## Rattus norvegicus Somatotropin (Gh1)

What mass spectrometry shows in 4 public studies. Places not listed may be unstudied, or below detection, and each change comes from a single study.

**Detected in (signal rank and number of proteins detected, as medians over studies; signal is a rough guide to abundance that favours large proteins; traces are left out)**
• neurointermediate lobe of pituitary; no. 520 of 7400 (2 studies, 210 to 840)
• cochlea; no. 350 of 2000 (1 study)
• trigeminal ganglion; no. 2500 of 4800 (1 study)